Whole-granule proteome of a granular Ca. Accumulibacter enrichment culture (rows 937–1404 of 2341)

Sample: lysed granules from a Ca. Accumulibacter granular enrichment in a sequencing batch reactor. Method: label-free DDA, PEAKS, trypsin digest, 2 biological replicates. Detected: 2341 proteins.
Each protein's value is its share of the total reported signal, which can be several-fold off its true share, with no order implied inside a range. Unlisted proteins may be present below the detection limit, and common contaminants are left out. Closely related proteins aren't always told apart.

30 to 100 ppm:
hypothetical protein (BvO1_Prokka_02574); Stringent starvation protein A (BvO1_Prokka_03373); Putative fluoride ion transporter CrcB 1 (BvO1_Prokka_03383); hypothetical protein (BvO1_Prokka_03389); Glutathione S-transferase (BvO1_Prokka_03412); hypothetical protein (BvO1_Prokka_03419); NAD-specific glutamate dehydrogenase (BvO1_Prokka_04422); hypothetical protein (BvO1_Prokka_04744); hypothetical protein (BvO1_Prokka_05158); Alpha-2-macroglobulin (BvO1_Prokka_05211); hypothetical protein (BvO1_Prokka_06136); Putative electron transport protein YsaA (BvO1_Prokka_06137); Nucleoid-associated protein (BvO1_Prokka_06143); Phosphoenolpyruvate carboxykinase (ATP) (BvO1_Prokka_06268); hypothetical protein (BvO1_Prokka_07044); putative complex I intermediate-associated protein 30 mitochondrial (BvO1_Prokka_07047); UDP-N-acetylmuramate--L-alanine ligase (BvO1_Prokka_07673); hypothetical protein (BvO1_Prokka_07785); 1.3.7.7~~~bchL~~~Light-independent protochlorophyllide reductase iron-sulfur ATP-binding protein (BvO1_Prokka_07789); hypothetical protein (BvO1_Prokka_08012); Acetyl-coenzyme A synthetase (BvO1_Prokka_09415); hypothetical protein (BvO1_Prokka_100211); Maltoporin (BvO1_Prokka_101084); Beta-methylmalyl-CoA dehydratase (BvO1_Prokka_101889); Outer membrane porin F (BvO1_Prokka_102037); Hydroxylamine reductase (BvO1_Prokka_102535); hypothetical protein (BvO1_Prokka_10318); Outer membrane porin protein 32 (BvO1_Prokka_103766).
Phenylalanine--tRNA ligase beta subunit (BvO1_Prokka_103908); L-glutamyl-[BtrI acyl-carrier protein] decarboxylase (BvO1_Prokka_103923); hypothetical protein (BvO1_Prokka_107070); hypothetical protein (BvO1_Prokka_107154); Cyclic di-GMP phosphodiesterase CdpA (BvO1_Prokka_109135); dTDP-glucose 4 6-dehydratase (BvO1_Prokka_109170); 30S ribosomal protein S20 (BvO1_Prokka_109177); Lon protease (BvO1_Prokka_109185); NADH-ubiquinone oxidoreductase 75 kDa subunit (BvO1_Prokka_111205); Triosephosphate isomerase (BvO1_Prokka_111214); putative lipoprotein YufN (BvO1_Prokka_112427); hypothetical protein (BvO1_Prokka_11362); hypothetical protein (BvO1_Prokka_11410); hypothetical protein (BvO1_Prokka_11418); hypothetical protein (BvO1_Prokka_114331); Acyl carrier protein (BvO1_Prokka_11512); Aspartate aminotransferase (BvO1_Prokka_116600); hypothetical protein (BvO1_Prokka_117261); Histidinol dehydrogenase (BvO1_Prokka_117700); Gamma-glutamyl phosphate reductase (BvO1_Prokka_11790); Leucine--tRNA ligase (BvO1_Prokka_11794); hypothetical protein (BvO1_Prokka_11810); hypothetical protein (BvO1_Prokka_11814); hypothetical protein (BvO1_Prokka_11834); Methionine aminotransferase (BvO1_Prokka_118506); Glycolate oxidase subunit GlcE (BvO1_Prokka_118513); Protein tas (BvO1_Prokka_118520); General secretion pathway protein A (BvO1_Prokka_11855).
Putative tyrosine-protein kinase YveL (BvO1_Prokka_11857); 3-hydroxyacyl-CoA dehydrogenase type-2 (BvO1_Prokka_11946); nebramycin 5' synthase (BvO1_Prokka_11966); Poly(3-hydroxyalkanoate) polymerase subunit PhaC (BvO1_Prokka_11988); Poly(3-hydroxyalkanoate) depolymerase C (BvO1_Prokka_11992); Alpha-keto acid-binding periplasmic protein TakP (BvO1_Prokka_120134); hypothetical protein (BvO1_Prokka_12022); hypothetical protein (BvO1_Prokka_12084); Cysteine desulfurase IscS (BvO1_Prokka_12140); hypothetical protein (BvO1_Prokka_122465); hypothetical protein (BvO1_Prokka_122880); Tellurium resistance protein TerD (BvO1_Prokka_123194); Leu/Ile/Val-binding protein (BvO1_Prokka_124239); Dihydroorotase (BvO1_Prokka_12462); hypothetical protein (BvO1_Prokka_12463); Transcription termination factor Rho (BvO1_Prokka_125540); Thioredoxin-dependent 5'-adenylylsulfate reductase (BvO1_Prokka_125571); Putative tyrosine-protein kinase in cps region (BvO1_Prokka_125576); hypothetical protein (BvO1_Prokka_125603); hypothetical protein (BvO1_Prokka_126683); hypothetical protein (BvO1_Prokka_126708); 5.4.2.11~~~gpmA~~~2 3-bisphosphoglycerate-dependent phosphoglycerate mutase (BvO1_Prokka_126731); Esterase EstA (BvO1_Prokka_127854); hypothetical protein (BvO1_Prokka_129717); Biopolymer transport protein ExbB (BvO1_Prokka_131409); Protein oar (BvO1_Prokka_13167); hypothetical protein (BvO1_Prokka_14277); hypothetical protein (BvO1_Prokka_14711).
Iron-regulated outer membrane virulence protein (BvO1_Prokka_15406); Delta-aminolevulinic acid dehydratase (BvO1_Prokka_15512); Putative mycofactocin radical SAM maturase MftC (BvO1_Prokka_15519); Cyclic di-GMP phosphodiesterase CdgJ (BvO1_Prokka_15545); Glutathione hydrolase proenzyme (BvO1_Prokka_15551); 3-dehydroquinate dehydratase 1 (BvO1_Prokka_15568); Adenosine kinase (BvO1_Prokka_15573); ATP synthase subunit beta (BvO1_Prokka_15681); Glucose 1-dehydrogenase 1 (BvO1_Prokka_16276); Transketolase 2 (BvO1_Prokka_16284); Phosphoribosylaminoimidazole-succinocarboxamide synthase (BvO1_Prokka_16287); Chaperone SurA (BvO1_Prokka_16296); Cell division protein ZapD (BvO1_Prokka_16342); Tryptophan synthase alpha chain (BvO1_Prokka_16360); 3-isopropylmalate dehydratase small subunit (BvO1_Prokka_16368); ATP-dependent Clp protease ATP-binding subunit ClpX (BvO1_Prokka_17656); Lon protease (BvO1_Prokka_17657); Peptidoglycan-associated lipoprotein (BvO1_Prokka_18147); NADH-quinone oxidoreductase subunit F (BvO1_Prokka_20516); 30S ribosomal protein S14 (BvO1_Prokka_20627); 50S ribosomal protein L29 (BvO1_Prokka_20632); hypothetical protein (BvO1_Prokka_21853); Thiazole synthase (BvO1_Prokka_22230); hypothetical protein (BvO1_Prokka_22235); Glucose-1-phosphate thymidylyltransferase (BvO1_Prokka_22242); Delta(1)-pyrroline-2-carboxylate reductase (BvO1_Prokka_22247); Phosphoribosylformylglycinamidine synthase (BvO1_Prokka_23034); hypothetical protein (BvO1_Prokka_23039).
Hydrolase MtnU (BvO1_Prokka_23055); hypothetical protein (BvO1_Prokka_27827); Extracellular metalloprotease (BvO1_Prokka_28113); putative symporter (BvO1_Prokka_28765); hypothetical protein (BvO1_Prokka_30360); Cation/acetate symporter ActP (BvO1_Prokka_32271); NAD(P) transhydrogenase subunit alpha part 1 (BvO1_Prokka_34235); Succinate dehydrogenase flavoprotein subunit (BvO1_Prokka_34253); hypothetical protein (BvO1_Prokka_34675); Phosphoribosylformylglycinamidine cyclo-ligase (BvO1_Prokka_35305); Putative iron-sulfur cluster insertion protein ErpA (BvO1_Prokka_35311); Protein YhfA (BvO1_Prokka_35315); Proline--tRNA ligase (BvO1_Prokka_35319); N5-carboxyaminoimidazole ribonucleotide mutase (BvO1_Prokka_35348); Bifunctional protein FolD protein (BvO1_Prokka_35349); Alanine--tRNA ligase (BvO1_Prokka_35358); Phosphoglucomutase (BvO1_Prokka_35362); tRNA-specific 2-thiouridylase MnmA (BvO1_Prokka_35370); Demethylmenaquinone methyltransferase (BvO1_Prokka_35372); Major cold shock protein CspA (BvO1_Prokka_35541); 4-hydroxy-3-methylbut-2-enyl diphosphate reductase (BvO1_Prokka_36035); Motility protein A (BvO1_Prokka_36051); Ethylmalonyl-CoA mutase (BvO1_Prokka_36074); Mechanosensitive channel MscK (BvO1_Prokka_36088); hypothetical protein (BvO1_Prokka_38324); Chemotaxis protein CheW (BvO1_Prokka_39062); A-type flagellin (BvO1_Prokka_39539); CRISPR system Cascade subunit CasA (BvO1_Prokka_39871).
Extracellular metalloproteinase mep (BvO1_Prokka_40163); Glutamate dehydrogenase (BvO1_Prokka_40172); putative NTE family protein YlbK (BvO1_Prokka_40466); hypothetical protein (BvO1_Prokka_41766); Cytochrome c' (BvO1_Prokka_42755); Cytochrome c4 (BvO1_Prokka_43381); Cytochrome c4 (BvO1_Prokka_43382); Zinc-type alcohol dehydrogenase-like protein (BvO1_Prokka_43397); Outer membrane protein OprM (BvO1_Prokka_43422); 3-oxoacyl-[acyl-carrier-protein] reductase FabG (BvO1_Prokka_43437); Signal peptidase I (BvO1_Prokka_43447); Pyridoxine 5'-phosphate synthase (BvO1_Prokka_43452); Phospho-2-dehydro-3-deoxyheptonate aldolase Tyr-sensitive (BvO1_Prokka_45301); Flagellar motor switch protein FliN (BvO1_Prokka_45315); Flagellar L-ring protein (BvO1_Prokka_45325); Fimbrial protein (BvO1_Prokka_45371); Pyrroline-5-carboxylate reductase (BvO1_Prokka_46373); Malonyl-CoA decarboxylase mitochondrial (BvO1_Prokka_46390); Pyrimidine/purine nucleoside phosphorylase (BvO1_Prokka_46419); putative periplasmic serine endoprotease DegP-like protein (BvO1_Prokka_46433); Beta-ketoadipyl-CoA thiolase (BvO1_Prokka_46643); Alkaline protease secretion ATP-binding protein AprD (BvO1_Prokka_46649); Prepilin peptidase-dependent protein D (BvO1_Prokka_46781); Fimbrial protein (BvO1_Prokka_47226); hypothetical protein (BvO1_Prokka_47276); Fructose-1 6-bisphosphatase class 1 2 (BvO1_Prokka_47300); DNA transformation protein TfoX2 (BvO1_Prokka_47310); Putative glutamine amidotransferase-like protein YvdE (BvO1_Prokka_47345).
hypothetical protein (BvO1_Prokka_47349); Purine-binding protein (BvO1_Prokka_48536); Sulfide dehydrogenase subunit alpha (BvO1_Prokka_49586); hypothetical protein (BvO1_Prokka_50745); 60 kDa chaperonin 1 (BvO1_Prokka_51091); hypothetical protein (BvO1_Prokka_51776); Ribosome-recycling factor (BvO1_Prokka_51803); Extracellular protease (BvO1_Prokka_52037); Thiol:disulfide interchange protein DsbE (BvO1_Prokka_53833); Hydrogenase maturation factor HypB (BvO1_Prokka_53842); Translation initiation factor IF-1 1 (BvO1_Prokka_54051); 2-methylcitrate synthase (BvO1_Prokka_54449); Cobalamin adenosyltransferase (BvO1_Prokka_54498); Succinate--CoA ligase (BvO1_Prokka_55193); 5-methylthioadenosine/S-adenosylhomocysteine deaminase (BvO1_Prokka_55550); Methylcrotonoyl-CoA carboxylase subunit alpha mitochondrial (BvO1_Prokka_57408); Endoribonuclease LACTB2 (BvO1_Prokka_57418); Lactate-binding periplasmic protein (BvO1_Prokka_57675); hypothetical protein (BvO1_Prokka_58297); hypothetical protein (BvO1_Prokka_61256); Blue copper oxidase CueO (BvO1_Prokka_61257); Apulose-4-phosphate transketolase subunit A (BvO1_Prokka_63278); hypothetical protein (BvO1_Prokka_63734); Membrane lipoprotein TmpC (BvO1_Prokka_64077); hypothetical protein (BvO1_Prokka_64187); Vitamin B12 transporter BtuB (BvO1_Prokka_67023); TonB-dependent receptor SusC (BvO1_Prokka_67080); Haloacetate dehalogenase H-2 (BvO1_Prokka_67137).
ATP-dependent Clp protease ATP-binding subunit ClpA (BvO1_Prokka_67196); ATP-dependent protease subunit HslV (BvO1_Prokka_67207); hypothetical protein (BvO1_Prokka_67217); Phosphoglucosamine mutase (BvO1_Prokka_67233); Acetyl-coenzyme A synthetase (BvO1_Prokka_67238); hypothetical protein (BvO1_Prokka_68594); Multiple sugar-binding periplasmic receptor ChvE (BvO1_Prokka_70387); Isocitrate dehydrogenase (BvO1_Prokka_70578); hypothetical protein (BvO1_Prokka_71563); Cytochrome c-555 (BvO1_Prokka_71775); Universal stress protein (BvO1_Prokka_71810); DNA gyrase subunit B (BvO1_Prokka_71841); Flagellin (BvO1_Prokka_72072); DNA-binding protein Bv3F (BvO1_Prokka_72127); hypothetical protein (BvO1_Prokka_75537); Major outer membrane protein P.IA (BvO1_Prokka_76362); Elongation factor Tu (BvO1_Prokka_76616); hypothetical protein (BvO1_Prokka_77449); Lipopolysaccharide export system protein LptA (BvO1_Prokka_77477); Intermembrane phospholipid transport system ATP-binding protein MlaF (BvO1_Prokka_77495); Intermembrane phospholipid transport system permease protein MlaE (BvO1_Prokka_77496); UDP-N-acetylglucosamine 1-carboxyvinyltransferase (BvO1_Prokka_77504); hypothetical protein (BvO1_Prokka_77505); hypothetical protein (BvO1_Prokka_78181); Cysteine--tRNA ligase (BvO1_Prokka_78383); Alpha-methylacyl-CoA racemase (BvO1_Prokka_78409); DNA-binding protein HU-beta (BvO1_Prokka_78570); hypothetical protein (BvO1_Prokka_78600).
30S ribosomal protein S19 (BvO1_Prokka_79372); Efflux pump membrane transporter BepG (BvO1_Prokka_80340); hypothetical protein (BvO1_Prokka_80479); hypothetical protein (BvO1_Prokka_80571); Universal stress protein (BvO1_Prokka_80582); Peroxiredoxin Bcp (BvO1_Prokka_80601); 3.4.-.-~~~bepA~~~Beta-barrel assembly-enhancing protease (BvO1_Prokka_80624); hypothetical protein (BvO1_Prokka_81518); Chaperone protein Skp (BvO1_Prokka_81589); hypothetical protein (BvO1_Prokka_82713); Vitamin B12 transporter BtuB (BvO1_Prokka_83202); Menaquinone reductase iron-sulfur cluster-binding subunit (BvO1_Prokka_84880); Response regulator PleD (BvO1_Prokka_86300); Protein oar (BvO1_Prokka_86418); putative ABC transporter-binding protein (BvO1_Prokka_86718); ATP synthase subunit c (BvO1_Prokka_89381); Outer membrane porin protein 32 (BvO1_Prokka_91454); hypothetical protein (BvO1_Prokka_92067); Sulfide dehydrogenase subunit alpha (BvO1_Prokka_92107); Aminopeptidase N (BvO1_Prokka_93244); Twitching mobility protein (BvO1_Prokka_93247); LL-diaminopimelate aminotransferase (BvO1_Prokka_93249); Malate dehydrogenase (BvO1_Prokka_94893); Glutaryl-CoA dehydrogenase mitochondrial (BvO1_Prokka_95355); 3-hydroxyacyl-CoA dehydrogenase type-2 (BvO1_Prokka_96129); Elongation factor Tu (BvO1_Prokka_98245); Electron transfer flavoprotein subunit alpha (BvO1_Prokka_98373); Leu/Ile/Val-binding protein (BvO1_Prokka_98647).
TonB-dependent receptor SusC (BvO1_Prokka_98834); Exopolyphosphatase (BvO1_Prokka_99450); hypothetical protein (BvO2_Prokka_02009); Leu/Ile/Val-binding protein (BvO2_Prokka_08960); hypothetical protein (BvO2_Prokka_105099); TonB-dependent receptor SusC (BvO2_Prokka_114388); Protein oar (BvO2_Prokka_130134); Outer membrane protein A (BvO2_Prokka_44033); Oligopeptide-binding protein AppA (BvO2_Prokka_51302); Elongation factor Tu (BvO2_Prokka_52391); 2-oxoglutarate dehydrogenase E1 component (BvO2_Prokka_62570); hypothetical protein (BvO2_Prokka_63432); Outer membrane porin F (BvO2_Prokka_70065); Elongation factor Tu (BvO2_Prokka_74277); Propionyl-CoA carboxylase beta chain (BvO3_Prokka_01954); dCTP deaminase (BvO3_Prokka_106433); Propionyl-CoA carboxylase beta chain (BvO3_Prokka_124161); 3-hydroxyacyl-CoA dehydrogenase type-2 (BvO3_Prokka_133508); hypothetical protein (BvO3_Prokka_137267); dCTP deaminase (BvO3_Prokka_152066); hypothetical protein (BvO3_Prokka_166940); hypothetical protein (BvO3_Prokka_29992); hypothetical protein (BvO3_Prokka_44195); Protein oar (BvO3_Prokka_89838); hypothetical protein (BvO3_Prokka_90688); Acetyl-coenzyme A synthetase (BvO4_Prokka_101153); hypothetical protein (BvO4_Prokka_13072); Aspartate kinase (BvO4_Prokka_14452).
Secretin ExeD (BvO4_Prokka_147685); Efflux pump membrane transporter BepE (BvO4_Prokka_164879); hypothetical protein (BvO4_Prokka_175190); 3-hydroxylaminophenol mutase (BvO4_Prokka_27037); 3-methylmercaptopropionyl-CoA dehydrogenase (BvO4_Prokka_59474); Phenylacetic acid degradation protein PaaY (BvO4_Prokka_75171); hypothetical protein (BvO4_Prokka_80793).

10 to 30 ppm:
Methylmalonyl-CoA carboxyltransferase 12S subunit (BvO1_Prokka_00554); Adenylosuccinate synthetase (BvO1_Prokka_02716); GTP cyclohydrolase 1 (BvO1_Prokka_03409); hypothetical protein (BvO1_Prokka_03662); 30S ribosomal protein S5 (BvO1_Prokka_04043); hypothetical protein (BvO1_Prokka_04329); Methionine--tRNA ligase (BvO1_Prokka_05231); hypothetical protein (BvO1_Prokka_05313); Outer membrane protein MIP (BvO1_Prokka_06639); dCTP deaminase (BvO1_Prokka_07464); Iron-sulfur cluster carrier protein (BvO1_Prokka_07465); Putative lipoprotein LppC (BvO1_Prokka_07535); Ribonuclease G (BvO1_Prokka_07696); hypothetical protein (BvO1_Prokka_07731); Elongation factor Tu (BvO1_Prokka_09908); hypothetical protein (BvO1_Prokka_101572); hypothetical protein (BvO1_Prokka_102351); Phenylalanine--tRNA ligase alpha subunit (BvO1_Prokka_103907); hypothetical protein (BvO1_Prokka_103910); tRNA 2-selenouridine synthase (BvO1_Prokka_105366); D-beta-hydroxybutyrate dehydrogenase (BvO1_Prokka_109133); dTDP-4-dehydrorhamnose reductase (BvO1_Prokka_109169); Anthranilate synthase component 2 (BvO1_Prokka_109183); Arginine biosynthesis bifunctional protein ArgJ (BvO1_Prokka_109192); hypothetical protein (BvO1_Prokka_109207); 50S ribosomal protein L11 (BvO1_Prokka_109316); hypothetical protein (BvO1_Prokka_110286); 2 4-dienoyl-CoA reductase (BvO1_Prokka_11347); D-glycero-beta-D-manno-heptose-1 7-bisphosphate 7-phosphatase (BvO1_Prokka_11398); Vitamin B12 transporter BtuB (BvO1_Prokka_114109).
Histidinol-phosphate aminotransferase 2 (BvO1_Prokka_117701); Imidazoleglycerol-phosphate dehydratase (BvO1_Prokka_117702); putative periplasmic serine endoprotease DegP-like protein (BvO1_Prokka_117714); Formamidase (BvO1_Prokka_117722); Asparagine synthetase [glutamine-hydrolyzing] 1 (BvO1_Prokka_11829); Phosphate-specific transport system accessory protein PhoU (BvO1_Prokka_118499); Phosphate import ATP-binding protein PstB (BvO1_Prokka_118503); putative sulfate transporter (BvO1_Prokka_118510); ATP-dependent RNA helicase RhlE (BvO1_Prokka_118518); Urease subunit beta (BvO1_Prokka_11865); Anti-sigma-F factor antagonist RsfB (BvO1_Prokka_11953); hypothetical protein (BvO1_Prokka_12074); Chaperone protein HscA (BvO1_Prokka_12136); putative serine acetyltransferase (BvO1_Prokka_12143); L-glutamine kinase (BvO1_Prokka_122875); UDP-N-acetylmuramoyl-tripeptide--D-alanyl-D-alanine ligase (BvO1_Prokka_12470); CTP synthase (BvO1_Prokka_125533); Lactate utilization protein A (BvO1_Prokka_125607); Sulfide-quinone reductase (BvO1_Prokka_126105); High-affinity branched-chain amino acid transport ATP-binding protein LivF (BvO1_Prokka_126719); Putative monooxygenase YxeK (BvO1_Prokka_126895); Vitamin B12 transporter BtuB (BvO1_Prokka_127617); 3-hydroxy-D-aspartate aldolase (BvO1_Prokka_128008); hypothetical protein (BvO1_Prokka_128510); Acetyl-CoA acetyltransferase (BvO1_Prokka_13293); C-factor (BvO1_Prokka_14419); Major cold shock protein (BvO1_Prokka_15175); Oxygen-dependent coproporphyrinogen-III oxidase (BvO1_Prokka_16309); (5-formylfuran-3-yl)methyl phosphate transaminase (BvO1_Prokka_16330); Ammonia channel (BvO1_Prokka_16351).
Leu/Ile/Val-binding protein (BvO1_Prokka_16994); Molybdopterin molybdenumtransferase (BvO1_Prokka_17636); hypothetical protein (BvO1_Prokka_21995); hypothetical protein (BvO1_Prokka_22237); 30S ribosomal protein S12 (BvO1_Prokka_22361); ATP synthase subunit alpha (BvO1_Prokka_22554); ATP synthase subunit beta (BvO1_Prokka_22556); hypothetical protein (BvO1_Prokka_23035); Metalloprotease MTH_856 (BvO1_Prokka_25794); Extracellular serine proteinase (BvO1_Prokka_27711); hypothetical protein (BvO1_Prokka_30080); Methylmalonyl-CoA mutase (BvO1_Prokka_32232); Thioredoxin-dependent peroxide reductase mitochondrial (BvO1_Prokka_32761); ATP synthase subunit beta (BvO1_Prokka_34568); Alpha-keto acid-binding periplasmic protein TakP (BvO1_Prokka_34886); hypothetical protein (BvO1_Prokka_35280); hypothetical protein (BvO1_Prokka_35282); Benzil reductase ((S)-benzoin forming) (BvO1_Prokka_35326); hypothetical protein (BvO1_Prokka_36031); hypothetical protein (BvO1_Prokka_36032); Serine--tRNA ligase (BvO1_Prokka_36132); Highly reducing polyketide synthase PKS6 (BvO1_Prokka_37116); CRISPR system Cascade subunit CasD (BvO1_Prokka_39868); hypothetical protein (BvO1_Prokka_40421); Bkd operon transcriptional regulator (BvO1_Prokka_40427); Protein hcp1 (BvO1_Prokka_40605); Leu/Ile/Val-binding protein (BvO1_Prokka_41248); Dipeptidyl-peptidase 7 (BvO1_Prokka_41384); Phosphoglycerate kinase (BvO1_Prokka_41772); Aldehyde reductase YahK (BvO1_Prokka_42093).
hypothetical protein (BvO1_Prokka_42192); Phage-like element PBSX protein XkdP (BvO1_Prokka_42461); Peroxide stress resistance protein YaaA (BvO1_Prokka_42791); Chaperone protein HscA (BvO1_Prokka_42808); hypothetical protein (BvO1_Prokka_43794); hypothetical protein (BvO1_Prokka_43936); Fimbrial protein (BvO1_Prokka_44024); Leu/Ile/Val-binding protein (BvO1_Prokka_44269); Fumarate reductase flavoprotein subunit (BvO1_Prokka_45032); putative sulfate transporter (BvO1_Prokka_45302); Flagellar hook-associated protein 1 (BvO1_Prokka_45322); Succinate-acetate/proton symporter SatP (BvO1_Prokka_46321); hypothetical protein (BvO1_Prokka_46351); Magnesium transport protein CorA (BvO1_Prokka_46355); Protein PilG (BvO1_Prokka_46360); Protein PilI (BvO1_Prokka_46362); High-affinity branched-chain amino acid transport ATP-binding protein LivG (BvO1_Prokka_46383); Putative oxidoreductase MhqP (BvO1_Prokka_47175); 3-deoxy-manno-octulosonate cytidylyltransferase (BvO1_Prokka_47241); Putative biopolymer transport protein ExbB-like 3 (BvO1_Prokka_47245); Glycerate dehydrogenase (BvO1_Prokka_47258); Outer membrane porin F (BvO1_Prokka_48678); Glutamate/aspartate import solute-binding protein (BvO1_Prokka_49259); 2.4.1.250~~~mshA~~~D-inositol-3-phosphate glycosyltransferase (BvO1_Prokka_50749); Integration host factor subunit beta (BvO1_Prokka_51783); Cysteine synthase B (BvO1_Prokka_51788); Acyl-[acyl-carrier-protein]--UDP-N-acetylglucosamine O-acyltransferase (BvO1_Prokka_51812); Esterase EstA (BvO1_Prokka_52018); Colicin I receptor (BvO1_Prokka_52058); Carbamoyltransferase HypF2 (BvO1_Prokka_53843).
Orotate phosphoribosyltransferase (BvO1_Prokka_54468); Phosphoenolpyruvate-protein phosphotransferase (BvO1_Prokka_54477); Tungstate-binding protein TupA (BvO1_Prokka_54568); Transcription termination/antitermination protein NusA (BvO1_Prokka_54574); hypothetical protein (BvO1_Prokka_56218); Lipopolysaccharide export system ATP-binding protein LptB (BvO1_Prokka_57392); Poly(3-hydroxyalkanoate) polymerase subunit PhaC (BvO1_Prokka_57419); Extracellular protease (BvO1_Prokka_58327); Cold shock protein CspA (BvO1_Prokka_58590); hypothetical protein (BvO1_Prokka_59946); ATP synthase subunit beta (BvO1_Prokka_61141); Superoxide dismutase (BvO1_Prokka_62707); hypothetical protein (BvO1_Prokka_64205); Glutamine--fructose-6-phosphate aminotransferase [isomerizing] (BvO1_Prokka_64218); hypothetical protein (BvO1_Prokka_64224); hypothetical protein (BvO1_Prokka_66963); hypothetical protein (BvO1_Prokka_67138); 1-deoxy-D-xylulose-5-phosphate synthase (BvO1_Prokka_67166); Ferric uptake regulation protein (BvO1_Prokka_67221); 4-hydroxy-tetrahydrodipicolinate reductase (BvO1_Prokka_67223); ATP-dependent zinc metalloprotease FtsH (BvO1_Prokka_67231); hypothetical protein (BvO1_Prokka_68593); hypothetical protein (BvO1_Prokka_71513); Magnesium and cobalt efflux protein CorC (BvO1_Prokka_71812); 1 4-alpha-glucan branching enzyme GlgB (BvO1_Prokka_72986); ~~~ycf3~~~Photosystem I assembly protein Ycf3 (BvO1_Prokka_73107); Magnesium and cobalt efflux protein CorC (BvO1_Prokka_77440); putative hemolysin C (BvO1_Prokka_77441); Protein kinase C-like 1 (BvO1_Prokka_78358); Ferrochelatase (BvO1_Prokka_78377).
hypothetical protein (BvO1_Prokka_78627); hypothetical protein (BvO1_Prokka_80569); 31 kDa immunogenic protein (BvO1_Prokka_83472); Isocitrate lyase (BvO1_Prokka_84208); hypothetical protein (BvO1_Prokka_84898); S-(hydroxymethyl)glutathione dehydrogenase (BvO1_Prokka_86260); Putative quinone oxidoreductase YhfP (BvO1_Prokka_86274); Protein usf (BvO1_Prokka_92330); Succinate--CoA ligase (BvO1_Prokka_92421); Carbonic anhydrase (BvO1_Prokka_93288); Nitrous-oxide reductase (BvO1_Prokka_94608); Oligopeptide-binding protein OppA (BvO1_Prokka_99164); GDP-perosamine synthase (BvO2_Prokka_03714); Fimbrial protein (BvO2_Prokka_05687); hypothetical protein (BvO2_Prokka_10967); Starch-binding protein SusD (BvO2_Prokka_114389); Peptidoglycan-associated lipoprotein (BvO2_Prokka_14799); 30S ribosomal protein S12 (BvO2_Prokka_28545); A-type flagellin (BvO2_Prokka_32053); Succinate dehydrogenase flavoprotein subunit (BvO2_Prokka_47244); Putative RNA-binding protein RbpE (BvO3_Prokka_119339); 4-hydroxy-tetrahydrodipicolinate synthase (BvO3_Prokka_133680); Phosphoserine aminotransferase (BvO3_Prokka_14219); Iron-sulfur cluster assembly scaffold protein IscU (BvO3_Prokka_148025); Outer membrane porin F (BvO3_Prokka_16403); Cytochrome b (BvO3_Prokka_17649); Delta(3 5)-Delta(2 4)-dienoyl-CoA isomerase mitochondrial (BvO4_Prokka_103007); Superoxide dismutase (BvO4_Prokka_136081); Porphobilinogen deaminase (BvO4_Prokka_161842); DNA polymerase III subunit tau (BvO4_Prokka_33782).
hypothetical protein (BvO4_Prokka_67810).